== Amuc_2011 Alanine racemase, Akkermansia muciniphila ==

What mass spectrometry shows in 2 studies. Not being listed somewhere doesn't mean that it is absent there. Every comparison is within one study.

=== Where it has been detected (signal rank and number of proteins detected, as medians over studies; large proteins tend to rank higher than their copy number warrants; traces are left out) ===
cultured cells	#670 of 1500 (1 study)

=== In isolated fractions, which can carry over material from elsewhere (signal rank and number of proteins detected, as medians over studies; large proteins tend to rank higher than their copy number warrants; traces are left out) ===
cultured cells, extracellular vesicles	#120 of 1200 (1 study)

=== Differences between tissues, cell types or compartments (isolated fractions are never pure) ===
secreted fractions of Akkermansia muciniphila culture medium | extracellular vesicles vs EV-free supernatant | 7.4x higher (n=3)